## Mus musculus Efhd1 EF-hand domain-containing protein D1

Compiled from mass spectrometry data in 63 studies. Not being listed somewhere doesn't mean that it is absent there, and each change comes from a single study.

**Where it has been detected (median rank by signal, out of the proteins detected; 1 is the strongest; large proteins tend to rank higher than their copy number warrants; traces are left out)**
• aorta; no. 1000 of 4400 (3 studies, 850 to 1400)
• cortical astrocytes; no. 530 of 1200 (1 study)
• kidney glomerulus; no. 1600 of 8800 (1 study)
• round spermatids; no. 1500 of 6100 (2 studies)
• cortical GFP-negative cells; no. 1300 of 3900 (2 studies, 380 to 2300)
• colon (Mus musculus with Citrobacter rodentium); no. 1600 of 4700 (1 study)
• sciatic nerve; no. 1500 of 3900 (2 studies)
• aortic root; no. 1200 of 2400 (1 study)
• superior mesenteric artery; no. 1200 of 2400 (1 study)
• C2C12 myotubes; no. 1500 of 3600 (1 study)
• astrocytes; no. 2300 of 6800 (2 studies, 400 to 4100)
• testis; no. 2300 of 6600 (6 studies, 1300 to 3200)
• striatum; no. 2500 of 7200 (2 studies, 560 to 4500)
• peripheral nerve; no. 1700 of 2900 (1 study)
• circle of Willis; no. 2200 of 4000 (1 study)
• kidney; no. 2800 of 5700 (17 studies, middle half 2500 to 3300)
• kidney tubules; no. 2900 of 6100 (2 studies, 2400 to 3400)
• ovary; no. 3100 of 5900 (1 study)
• spermatogonia; no. 3400 of 7300 (1 study)
• C2C12 cells; no. 3500 of 7200 (1 study)
• glomerulus; no. 3400 of 6100 (3 studies, 2900 to 4200)
• spleen; no. 4100 of 8300 (5 studies, 1000 to 5600)
• subcutaneous adipose tissue; no. 4000 of 6200 (2 studies, 1900 to 6100)
• hippocampus; no. 4200 of 6800 (3 studies, 430 to 4300)
• thoracic aorta; no. 4700 of 7900 (1 study)
• spermatocytes; no. 4700 of 7000 (1 study)
• glomeruli; no. 5600 of 9700 (1 study)
• thalamus; no. 5400 of 8800 (1 study)

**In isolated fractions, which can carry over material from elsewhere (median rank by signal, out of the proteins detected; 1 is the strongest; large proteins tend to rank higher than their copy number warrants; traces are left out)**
• striatum, synaptosomes; no. 620 of 7800 (1 study)
• C2C12 cells, nucleus; no. 740 of 5800 (1 study)

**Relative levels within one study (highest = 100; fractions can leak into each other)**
• kidney 100, subcutaneous white adipose tissue 34, spleen 33, brain 26, down to large intestine 14

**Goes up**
• high-fat diet vs normal chow diet, in interscapular brown adipose tissue of mice: 1.4-fold (n=4)
• early diplotene vs late pachytene spermatocytes, in sorted male germ cells from mouse testis: 2.4-fold (n=3)

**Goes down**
• Zbed6 knockout vs wild type, in C2C12 mouse myoblast cells: 2.7-fold
• round spermatids vs late diplotene spermatocytes, in sorted male germ cells from mouse testis: 2.1-fold (n=3)

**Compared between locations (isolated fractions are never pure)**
• kidney vs liver, ZT4, in Mus musculus nuclear extract: quantified only in Kidney ZT4 (n=3)
• kidney vs liver, ZT10, in Mus musculus nuclear extract: quantified only in Kidney ZT10 (n=3)
• pDC vs cDC1, in Mus musculus: 3.5-fold lower (n=4)
• pDC vs cDC2, in Mus musculus: 3.1-fold lower (n=4)